**Effect of growth at 37 °C versus 25 °C on the wild-type Yersinia entomophaga proteome (1 to 299 of 899)**

Yersinia entomophaga is an insect pathogen whose Tc toxin and associated virulence factors are made at 25 °C but not at 37 °C. Wild-type strain MH96 was grown in LB broth at either temperature, and whole-cell lysates were compared by label-free data-independent acquisition mass spectrometry, with 25 °C as the reference.

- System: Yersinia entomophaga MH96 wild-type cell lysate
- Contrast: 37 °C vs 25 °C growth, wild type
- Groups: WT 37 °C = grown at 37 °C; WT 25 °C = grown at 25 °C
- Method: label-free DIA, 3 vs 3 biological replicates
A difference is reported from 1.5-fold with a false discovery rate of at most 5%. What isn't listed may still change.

Of 2102 proteins tested, 397 were higher and 502 lower in “WT 37 °C” than in “WT 25 °C”.

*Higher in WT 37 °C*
- PL78_09840 [A0A3S6F055]: 13×, 3/3 agree, q=8e-05
- PL78_10875 [A0A3S6F171]: 9.4×, 3/3 agree, q=3e-05
- PL78_10865 [A0A3S6F0V7]: 9.4×, 3/3 agree, q=0.0003
- PL78_10870 [A0A3S6F116]: 9.3×, 3/3 agree, q=4e-05
- Yen6 (yen6) [B6A874]: 9×, 3/3 agree, q=2e-05
- PL78_15620 [A0A3S6F4G0]: 8.8×, 3/3 agree, q=2e-05
- PL78_16930 [A0A3S6F464]: 8.3×, 3/3 agree, q=1e-05
- hdeB [A0A3S6F4D1]: 6.9×, 3/3 agree, q=9e-05
- argC [A0A3S6EZH5]: 6.3×, 3/3 agree, q=0.002
- PL78_10845 [A0A3S6F0Q4]: 5.7×, 3/3 agree, q=4e-05
- PL78_10860 [A0A3S6F1U7]: 5.7×, 3/3 agree, q=0.0004
- PL78_05530 [A0A3S6EXV9]: 5.7×, 3/3 agree, q=0.002
- PL78_11045 [A0A3S6F0U1]: 5.4×, 3/3 agree, q=8e-05
- PL78_04655 [A0A3S6EZ05]: 5.4×, 3/3 agree, q=3e-05
- PL78_14280 [A0A3S6F2X2]: 5.2×, 3/3 agree, q=0.0003
- PL78_05245 [A0A3S6EXQ3]: 4.7×, 3/3 agree, q=3e-05
- PL78_18585 [A0A3S6F523]: 4.7×, 3/3 agree, q=0.0001
- PL78_04660 [A0A3S6EXE3]: 4.5×, 3/3 agree, q=0.0003
- PL78_16650 [A0A3S6F416]: 4.4×, 3/3 agree, q=3e-05
- thiG [A0A3S6EYN6]: 4.4×, 3/3 agree, q=0.02
- PL78_09650 [A0A3S6F061]: 4.2×, 3/3 agree, q=0.0003
- PL78_04510 [A0A3S6EXB2]: 4.1×, 3/3 agree, q=0.04
- gloB [A0A3S6EYL8]: 4×, 3/3 agree, q=0.0002
- ubiK [A0A3S6F0C3]: 4×, 3/3 agree, q=0.002
- PL78_11980 [A0A3S6F1D3]: 3.9×, 3/3 agree, q=0.0003
- PL78_00540 [A0A3S6EVG5]: 3.9×, 3/3 agree, q=0.0007
- PL78_11925 [A0A3S6F303]: 3.9×, 3/3 agree, q=0.002
- PL78_01885 [A0A3S6EWA6]: 3.9×, 3/3 agree, q=5e-05
- mtfA [A0A3S6F4F3]: 3.9×, 3/3 agree, q=0.0001
- PL78_05065 [A0A3S6EZ86]: 3.8×, 3/3 agree, q=0.002
- PL78_05755 [A0A3S6EY68]: 3.7×, 3/3 agree, q=0.0003
- bepA [A0A3S6F530]: 3.7×, 3/3 agree, q=5e-05
- PL78_07280 [A0A3S6EYT1]: 3.7×, 3/3 agree, q=0.0004
- PL78_04360 [A0A3S6EX81]: 3.7×, 3/3 agree, q=0.001
- PL78_14360 [A0A3S6F2R8]: 3.6×, 3/3 agree, q=0.0005
- PL78_18915 [A0A3S6F6E1]: 3.6×, 3/3 agree, q=0.0002
- PL78_00575 [A0A3S6EV95]: 3.6×, 3/3 agree, q=0.0003
- PL78_04415 [A0A3S6EXA7]: 3.6×, 3/3 agree, q=0.001
- PL78_01890 [A0A3S6EVS4]: 3.6×, 3/3 agree, q=0.0001
- PL78_05785 [A0A3S6EY21]: 3.6×, 3/3 agree, q=0.0002
- napB [A0A3S6F4K9]: 3.5×, 3/3 agree, q=0.01
- lldD [A0A3S6F3A8]: 3.5×, 3/3 agree, q=0.0003
- PL78_13305 [A0A3S6F297]: 3.5×, 3/3 agree, q=0.006
- PL78_15925 [A0A3S6F3Q8]: 3.4×, 3/3 agree, q=0.0002
- PL78_18650 [A0A3S6F516]: 3.4×, 3/3 agree, q=0.002
- PL78_08535 [A0A3S6EZJ8]: 3.4×, 3/3 agree, q=0.0006
- PL78_00390 [A0A3S6EVC8]: 3.3×, 3/3 agree, q=0.01
- PL78_10855 [A0A3S6F0V2]: 3.3×, 3/3 agree, q=0.0003
- PL78_11880 [A0A3S6F1B3]: 3.3×, 3/3 agree, q=0.01
- pgaB [A0A3S6EYN4]: 3.3×, 3/3 agree, q=0.0002
- PL78_01500 [A0A3S6EWN7]: 3.2×, 3/3 agree, q=0.0004
- PL78_16575 [A0A3S6F493]: 3.2×, 3/3 agree, q=0.0003
- PL78_18485 [A0A3S6F505]: 3.2×, 3/3 agree, q=0.03
- PL78_12305 [A0A3S6F2N4]: 3.2×, 3/3 agree, q=0.01
- PL78_12060 [A0A3S6F1N7]: 3.2×, 3/3 agree, q=0.006
- pcp [A0A3S6EVI0]: 3.2×, 3/3 agree, q=0.001
- PL78_10850 [A0A3S6F0U8]: 3.2×, 3/3 agree, q=0.0001
- hmsH [A0A3S6EXE1]: 3.2×, 3/3 agree, q=0.0004
- PL78_15910 [A0A3S6F3N1]: 3.2×, 3/3 agree, q=0.0007
- PL78_18425 [A0A3S6F558]: 3.1×, 3/3 agree, q=0.0004
- PL78_09560 [A0A3S6F054]: 3.1×, 3/3 agree, q=0.0002
- PL78_01390 [A0A3S6EVH9]: 3.1×, 3/3 agree, q=0.0004
- argH [A0A3S6F042]: 3.1×, 3/3 agree, q=0.0003
- mraZ [A0A3S6F2W0]: 3.1×, 3/3 agree, q=0.0002
- PL78_16460 [A0A3S6F4W9]: 3×, 3/3 agree, q=0.03
- PL78_02330 [A0A3S6EW37]: 3×, 3/3 agree, q=0.0001
- PL78_14750 [A0A3S6F360]: 3×, 3/3 agree, q=0.0006
- PL78_17445 [A0A3S6F4I5]: 3×, 3/3 agree, q=0.04
- def [A0A3S6F1B7]: 3×, 3/3 agree, q=0.005
- kduI [A0A3S6F5F9]: 3×, 3/3 agree, q=0.0007
- ruvA [A0A3S6EXQ4]: 3×, 3/3 agree, q=0.01
- PL78_02880 [A0A3S6EWE6]: 3×, 3/3 agree, q=0.005
- PL78_15390 [A0A3S6F3P3]: 3×, 3/3 agree, q=0.003
- PL78_05420 [A0A3S6EY51]: 2.9×, 3/3 agree, q=0.0005
- PL78_16960 [A0A3S6F477]: 2.9×, 3/3 agree, q=0.0008
- PL78_16640 [A0A3S6F5J6]: 2.9×, 3/3 agree, q=0.002
- PL78_14785 [A0A3S6F317]: 2.9×, 3/3 agree, q=0.002
- PL78_06490 [A0A3S6EYV2]: 2.9×, 3/3 agree, q=0.003
- PL78_13665 [A0A3S6F2F6]: 2.9×, 3/3 agree, q=0.0009
- PL78_19125 [A0A3S6F5I6]: 2.9×, 3/3 agree, q=0.001
- PL78_10610 [A0A3S6F1P9]: 2.8×, 3/3 agree, q=0.008
- PL78_13250 [A0A3S6F367]: 2.8×, 3/3 agree, q=0.002
- PL78_04315 [A0A3S6EX84]: 2.8×, 3/3 agree, q=0.0008
- PL78_02595 [A0A3S6EW71]: 2.8×, 3/3 agree, q=0.006
- PL78_14425 [A0A3S6F2W4]: 2.8×, 3/3 agree, q=0.0008
- PL78_00825 [A0A3S6EVE7]: 2.8×, 3/3 agree, q=0.03
- PL78_05490 [A0A3S6EXV0]: 2.8×, 3/3 agree, q=0.0004
- grpE [A0A3S6F3K1]: 2.8×, 3/3 agree, q=0.02
- PL78_13460 [A0A3S6F2C7]: 2.7×, 3/3 agree, q=0.02
- PL78_00600 [A0A3S6EV17]: 2.7×, 3/3 agree, q=0.02
- PL78_17770 [A0A3S6F4M2]: 2.7×, 3/3 agree, q=0.005
- purE [A0A3S6EWW4]: 2.7×, 3/3 agree, q=0.0002
- PL78_05415 [A0A3S6EXT2]: 2.7×, 3/3 agree, q=0.0002
- PL78_18995 [A0A3S6F790]: 2.7×, 3/3 agree, q=0.0008
- PL78_14170 [A0A3S6F3P1]: 2.7×, 3/3 agree, q=0.0001
- PL78_18945 [A0A3S6F774]: 2.7×, 3/3 agree, q=0.0004
- PL78_05740 [A0A3S6EY16]: 2.7×, 3/3 agree, q=0.002
- mltC [A0A3S6F0F0]: 2.6×, 3/3 agree, q=0.001
- PL78_12335 [A0A3S6F370]: 2.6×, 3/3 agree, q=0.0009
- cpoB [A0A3S6EX97]: 2.6×, 3/3 agree, q=0.02
- PL78_10895 [A0A3S6F0R3]: 2.6×, 3/3 agree, q=0.02
- PL78_19070 [A0A3S6F5E6]: 2.6×, 3/3 agree, q=0.0005
- PL78_10385 [A0A3S6F0X3]: 2.6×, 3/3 agree, q=0.003
- uxuA [A0A3S6F4C3]: 2.6×, 3/3 agree, q=0.0005
- PL78_03695 [A0A3S6EXW8]: 2.6×, 3/3 agree, q=0.02
- PL78_14920 [A0A3S6F357]: 2.6×, 3/3 agree, q=0.002
- PL78_18790 [A0A3S6F5K5]: 2.6×, 3/3 agree, q=0.0003
- rbsK [A0A3S6F256]: 2.6×, 3/3 agree, q=0.0005
- PL78_00535 [A0A3S6EUZ8]: 2.5×, 3/3 agree, q=0.0008
- guaC [A0A3S6F2K7]: 2.5×, 3/3 agree, q=0.0003
- kdsA [A0A3S6EXD0]: 2.5×, 3/3 agree, q=0.0002
- purM [A0A3S6F3L8]: 2.5×, 3/3 agree, q=0.0004
- bioD [A0A3S6EXQ0]: 2.5×, 3/3 agree, q=0.0007
- mogA [A0A3S6F3X4]: 2.5×, 3/3 agree, q=0.001
- mtlD [A0A3S6F1Y1]: 2.5×, 3/3 agree, q=0.0002
- ulaD [A0A3S6EYW5]: 2.5×, 3/3 agree, q=0.0009
- proX [A0A3S6F338]: 2.5×, 3/3 agree, q=0.0004
- cmoB [A0A3S6EXE8]: 2.5×, 3/3 agree, q=0.0005
- PL78_16580 [A0A3S6F3Z4]: 2.5×, 3/3 agree, q=0.0002
- PL78_04575 [A0A3S6EYE7]: 2.5×, 3/3 agree, q=0.007
- dps [A0A3S6EW30]: 2.4×, 3/3 agree, q=0.0006
- PL78_02110 [A0A3S6EVY1]: 2.4×, 3/3 agree, q=0.0002
- PL78_14320 [A0A3S6F3R9]: 2.4×, 3/3 agree, q=0.0003

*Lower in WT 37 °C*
- PL78_17005 [A0A3S6F452]: 270×, 3/3 agree, q=6e-07
- PL78_03755 [A0A3S6EWW7]: 160×, 3/3 agree, q=1e-06
- PL78_03745 [A0A3S6EWV3]: 110×, 3/3 agree, q=1e-05
- PL78_05495 [A0A3S6EYX4]: 90×, 3/3 agree, q=1e-05
- PL78_18090 [A0A3S6F4T1]: 75×, 3/3 agree, q=1e-05
- PL78_03740 [A0A3S6EWX1]: 64×, 3/3 agree, q=4e-06
- PL78_17740 [A0A3S6F4M5]: 59×, 3/3 agree, q=1e-05
- PL78_15135 [A0A3S6F344]: 55×, 2/2 agree, q=8e-05
- PL78_18145 [A0A3S6F581]: 46×, 3/3 agree, q=4e-06
- PL78_09590 [A0A3S6F007]: 44×, 3/3 agree, q=2e-05
- PL78_18240 [A0A3S6F4V8]: 43×, 3/3 agree, q=2e-05
- PL78_03760 [A0A3S6EX30]: 41×, 3/3 agree, q=3e-06
- PL78_03750 [A0A3S6EXX9]: 36×, 3/3 agree, q=2e-05
- PL78_05310 [A0A3S6EXR6]: 28×, 3/3 agree, q=2e-05
- rpmH [A0A3S6F1M7]: 24×, 3/3 agree, q=0.004
- PL78_06525 [A0A3S6EZH4]: 23×, 2/2 agree, q=5e-05
- dld [A0A3S6EVR7]: 22×, 3/3 agree, q=2e-05
- PL78_13425 [A0A3S6F260]: 21×, 3/3 agree, q=1e-05
- PL78_07395 [A0A3S6EZY3]: 19×, 3/3 agree, q=0.0003
- PL78_03770 [A0A3S6EWV9]: 18×, 3/3 agree, q=0.0003
- PL78_17780 [A0A3S6F699]: 18×, 3/3 agree, q=0.03
- PL78_17775 [A0A3S6F517]: 18×, 3/3 agree, q=0.0002
- PL78_18125 [A0A3S6F4W6]: 18×, 3/3 agree, q=2e-05
- add [A0A3S6EXN8]: 17×, 3/3 agree, q=2e-05
- PL78_01875 [A0A3S6EVU3]: 17×, 3/3 agree, q=0.0002
- rpmF [A0A3S6EWP7]: 17×, 3/3 agree, q=6e-05
- PL78_18185 [A0A3S6F562]: 16×, 3/3 agree, q=4e-05
- PL78_03350 [A0A3S6EX43]: 16×, 3/3 agree, q=1e-05
- rplT [A0A3S6EY96]: 15×, 3/3 agree, q=0.0003
- aphA [A0A3S6F5E3]: 15×, 3/3 agree, q=8e-05
- rpmB [A0A3S6EZG0]: 15×, 3/3 agree, q=6e-06
- PL78_09935 [A0A3S6F1V9]: 15×, 3/3 agree, q=3e-05
- crl [A0A3S6EYX0]: 14×, 2/2 agree, q=4e-05
- rpmA [A0A3S6F2D7]: 14×, 3/3 agree, q=8e-05
- PL78_03875 [A0A3S6EXF0]: 14×, 3/3 agree, q=1e-05
- PL78_12240 [A0A3S6F1I4]: 14×, 3/3 agree, q=3e-05
- rpmG [A0A3S6EZ99]: 14×, 3/3 agree, q=0.0004
- hutH [A0A3S6F1K5]: 13×, 2/2 agree, q=0.0003
- PL78_03765 [A0A3S6EXC9]: 12×, 3/3 agree, q=3e-05
- PL78_16980 [A0A3S6F4D0]: 12×, 3/3 agree, q=1e-05
- PL78_16285 [A0A3S6F5C3]: 12×, 3/3 agree, q=6e-06
- PL78_12165 [A0A3S6F1V7]: 11×, 3/3 agree, q=2e-05
- PL78_00635 [A0A3S6EV19]: 11×, 3/3 agree, q=0.002
- PL78_18785 [A0A3S6F569]: 11×, 3/3 agree, q=2e-05
- PL78_13405 [A0A3S6F392]: 10×, 3/3 agree, q=0.0008
- PL78_04795 [A0A3S6EXN0]: 10×, 3/3 agree, q=0.0003
- PL78_00950 [A0A3S6EWY6]: 9.7×, 2/2 agree, q=0.02
- PL78_03880 [A0A3S6EWY0]: 9.5×, 3/3 agree, q=0.02
- rpmD [A0A3S6F133]: 9.3×, 3/3 agree, q=2e-05
- cysI [A0A3S6F318]: 9.1×, 3/3 agree, q=0.001
- PL78_00970 [A0A3S6EWE1]: 9.1×, 2/2 agree, q=0.003
- PL78_04670 [A0A3S6EXD6]: 8.9×, 3/3 agree, q=0.0002
- PL78_17385 [A0A3S6F5G2]: 8.9×, 3/3 agree, q=0.0003
- astA [A0A3S6EY60]: 8.4×, 3/3 agree, q=9e-05
- PL78_04340 [A0A3S6EXN2]: 8.2×, 2/2 agree, q=0.002
- astE [A0A3S6EXJ7]: 8.1×, 3/3 agree, q=0.0006
- PL78_15400 [A0A3S6F391]: 8.1×, 3/3 agree, q=0.0005
- leuO [A0A3S6F2J9]: 7.6×, 3/3 agree, q=0.0001
- PL78_02970 [A0A3S6EWG3]: 7.4×, 3/3 agree, q=0.0009
- argD [A0A3S6EX25]: 7.3×, 3/3 agree, q=2e-05
- PL78_17825 [A0A3S6F527]: 7.1×, 3/3 agree, q=0.002
- PL78_02915 [A0A3S6EWE9]: 6.9×, 2/2 agree, q=0.02
- PL78_04675 [A0A3S6EYG5]: 6.8×, 3/3 agree, q=0.0001
- PL78_17920 [A0A3S6F515]: 6.8×, 3/3 agree, q=0.0003
- ansB [A0A3S6EXV7]: 6.8×, 3/3 agree, q=9e-05
- PL78_15070 [A0A3S6F384]: 6.8×, 2/2 agree, q=0.0004
- hutU [A0A3S6F2J7]: 6.8×, 3/3 agree, q=6e-05
- PL78_12895 [A0A3S6F211]: 6.7×, 3/3 agree, q=0.0003
- PL78_01800 [A0A3S6EXE2]: 6.7×, 3/3 agree, q=0.02
- arnD [A0A3S6EY65]: 6.7×, 3/3 agree, q=0.005
- PL78_16965 [A0A3S6F495]: 6.7×, 3/3 agree, q=0.0002
- PL78_18925 [A0A3S6F5F0]: 6.7×, 3/3 agree, q=3e-05
- gsk [A0A3S6EWA3]: 6.6×, 3/3 agree, q=9e-05
- rplU [A0A3S6F1Y2]: 6.4×, 3/3 agree, q=3e-05
- PL78_17485 [A0A3S6F4E1]: 6.2×, 3/3 agree, q=7e-05
- rplN [A0A3S6F0Y7]: 6.2×, 3/3 agree, q=8e-05
- PL78_04270 [A0A3S6EX65]: 6.1×, 2/2 agree, q=0.0007
- PL78_05820 [A0A3S6EYD3]: 6.1×, 3/3 agree, q=0.005
- PL78_09625 [A0A3S6F026]: 6×, 3/3 agree, q=0.0002
- rplQ [A0A3S6F126]: 6×, 3/3 agree, q=1e-05
- PL78_17545 [A0A3S6F4K4]: 5.8×, 3/3 agree, q=0.0007
- PL78_17905 [A0A3S6F5T3]: 5.8×, 3/3 agree, q=0.001
- PL78_16985 [A0A3S6F4H5]: 5.7×, 3/3 agree, q=0.0003
- flgH [A0A3S6F4M4]: 5.7×, 3/3 agree, q=0.001
- PL78_17395 [A0A3S6F4L4]: 5.7×, 3/3 agree, q=0.007
- PL78_11910 [A0A3S6F1Q8]: 5.6×, 3/3 agree, q=0.0002
- ftsL [A0A3S6F2G4]: 5.6×, 3/3 agree, q=0.004
- rplB [A0A3S6F104]: 5.6×, 3/3 agree, q=5e-05
- cysJ [A0A3S6F2Z1]: 5.5×, 3/3 agree, q=0.001
- PL78_15995 [A0A3S6F412]: 5.4×, 3/3 agree, q=0.002
- PL78_17235 [A0A3S6F4I4]: 5.4×, 2/2 agree, q=0.004
- PL78_17000 [A0A3S6F5T6]: 5.3×, 3/3 agree, q=0.0001
- rpsN [A0A3S6F0Z3]: 5.3×, 3/3 agree, q=0.02
- rpsD [A0A3S6F1C7]: 5.2×, 3/3 agree, q=0.0008
- glnP [A0A3S6EVW1]: 5.1×, 3/3 agree, q=0.002
- PL78_02600 [A0A3S6EWM4]: 5.1×, 3/3 agree, q=8e-05
- PL78_18220 [A0A3S6F5Z9]: 5.1×, 3/3 agree, q=0.0005
- ushA [A0A3S6EVN4]: 5.1×, 3/3 agree, q=3e-05
- PL78_01780 [A0A3S6EVY8]: 4.9×, 3/3 agree, q=0.002
- PL78_11955 [A0A3S6F1L5]: 4.9×, 3/3 agree, q=0.0002
- rplS [A0A3S6F3Z5]: 4.9×, 3/3 agree, q=8e-05
- chiP [A0A3S6EVG4]: 4.9×, 3/3 agree, q=0.001
- rplO [A0A3S6F106]: 4.9×, 3/3 agree, q=4e-05
- ung [A0A3S6F4R9]: 4.9×, 3/3 agree, q=0.0007
- PL78_18375 [A0A3S6F513]: 4.9×, 3/3 agree, q=3e-05
- PL78_01435 [A0A3S6EVJ4]: 4.8×, 3/3 agree, q=0.0003
- PL78_15020 [A0A3S6F375]: 4.8×, 3/3 agree, q=0.002
- cysH [A0A3S6F2Q1]: 4.7×, 3/3 agree, q=0.0006
- rpsU [A0A3S6F0J4]: 4.7×, 3/3 agree, q=0.03
- PL78_02055 [A0A3S6EXJ4]: 4.7×, 3/3 agree, q=0.0003
- PL78_00910 [A0A3S6EV80]: 4.6×, 3/3 agree, q=8e-05
- PL78_10585 [A0A3S6F117]: 4.6×, 3/3 agree, q=0.0001
- PL78_16995 [A0A3S6F4K8]: 4.6×, 3/3 agree, q=0.002
- PL78_18205 [A0A3S6F4S7]: 4.6×, 3/3 agree, q=0.0008
- sstT [A0A3S6F1I0]: 4.6×, 3/3 agree, q=0.005
- PL78_03255 [A0A3S6EWL2]: 4.5×, 3/3 agree, q=0.002
- PL78_02650 [A0A3S6EWN1]: 4.5×, 3/3 agree, q=0.0003
- PL78_05255 [A0A3S6EY61]: 4.5×, 2/2 agree, q=0.004
- rlmN [A0A3S6F4D8]: 4.4×, 3/3 agree, q=0.0004
- ampG [A0A3S6EVG0]: 4.4×, 3/3 agree, q=0.03
- rplV [A0A3S6F192]: 4.4×, 3/3 agree, q=0.0003
- PL78_14755 [A0A3S6F379]: 4.3×, 3/3 agree, q=0.002
- cysN [A0A3S6F2U7]: 4.3×, 3/3 agree, q=0.005
- PL78_03965 [A0A3S6EX06]: 4.2×, 2/2 agree, q=0.001

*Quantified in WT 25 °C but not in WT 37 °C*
- PL78_05345 [A0A3S6EXS3]: 3/3 replicates
- PL78_18180 [A0A3S6F508]: 3/3 replicates
- PL78_00985 [A0A3S6EVS6]: 3/3 replicates
- PL78_17550 [A0A3S6F5J0]: 3/3 replicates
- PL78_09595 [A0A3S6F043]: 3/3 replicates
- PL78_00980 [A0A3S6EVH8]: 3/3 replicates
- PL78_00905 [A0A3S6EV88]: 3/3 replicates
- RHS2 (RHS2) [A0A2D0TC51]: 3/3 replicates
- PL78_09580 [A0A3S6F0F6]: 3/3 replicates
- PL78_18190 [A0A3S6F4U9]: 3/3 replicates
- PL78_14875 [A0A3S6F383]: 3/3 replicates
- PL78_09275 [A0A3S6F098]: 3/3 replicates
- PL78_15060 [A0A3S6F365]: 3/3 replicates
- PL78_16230 [A0A3S6F450]: 3/3 replicates
- PL78_05270 [A0A3S6EZC6]: 3/3 replicates
- PL78_04220 [A0A3S6EX55]: 3/3 replicates
- PL78_12140 [A0A3S6F1I3]: 3/3 replicates
- fliM [A0A3S6F4N4]: 3/3 replicates
- PL78_16120 [A0A3S6F3Z8]: 3/3 replicates
- PL78_01795 [A0A3S6EW65]: 3/3 replicates
- PL78_17580 [A0A3S6F656]: 3/3 replicates
- PL78_00945 [A0A3S6EVQ3]: 3/3 replicates
- astB [A0A3S6EXA0]: 3/3 replicates
- PL78_18105 [A0A3S6F4Q7]: 3/3 replicates
- PL78_10910 [A0A3S6F1V8]: 3/3 replicates
- PL78_05875 [A0A3S6EZM3]: 3/3 replicates
- flgI [A0A3S6F5L0]: 3/3 replicates
- panZ [A0A3S6EZ39]: 3/3 replicates
- PL78_17495 [A0A3S6F4J4]: 3/3 replicates
- PL78_17575 [A0A3S6F4X4]: 3/3 replicates
- PL78_18215 [A0A3S6F4X7]: 3/3 replicates
- PL78_17365 [A0A3S6F617]: 3/3 replicates
- PL78_15105 [A0A3S6F377]: 3/3 replicates
- PL78_08435 [A0A3S6EZT2]: 3/3 replicates
- PL78_16145 [A0A3S6F3S4]: 3/3 replicates
- PL78_17965 [A0A3S6F4T2]: 3/3 replicates
- PL78_05320 [A0A3S6EZD5]: 3/3 replicates
- PL78_18130 [A0A3S6F500]: 3/3 replicates
- PL78_16165 [A0A3S6F3X2]: 3/3 replicates
- PL78_00960 [A0A3S6EV91]: 3/3 replicates
- PL78_09730 [A0A3S6F0I4]: 3/3 replicates
- PL78_14880 [A0A3S6F3A5]: 3/3 replicates
- lacI [A0A3S6F4V2]: 3/3 replicates
- PL78_01000 [A0A3S6EWZ7]: 3/3 replicates
- lacZ [A0A3S6F4G3]: 3/3 replicates
- PL78_08975 [A0A3S6F1A6]: 3/3 replicates
- emrB [A0A3S6F345]: 3/3 replicates
- PL78_18225 [A0A3S6F4Y5]: 3/3 replicates
- PL78_16990 [A0A3S6F472]: 3/3 replicates
- PL78_06520 [A0A3S6EYG6]: 3/3 replicates
- PL78_18690 [A0A3S6F5I4]: 3/3 replicates
- PL78_11515 [A0A3S6F141]: 3/3 replicates

Many proteins are tens- to hundreds-fold lower at 37 °C, including several small ribosomal proteins (rpmH, rpmF) and L20 (rplT), as well as Dld and adenosine deaminase (add). Proteins higher at 37 °C include the acid-stress chaperone HdeB, ArgC, ThiG, glyoxalase GloB and Yen6. Temperature also alters growth and the proportion of toxin-producing cells, so not every change is a direct temperature response.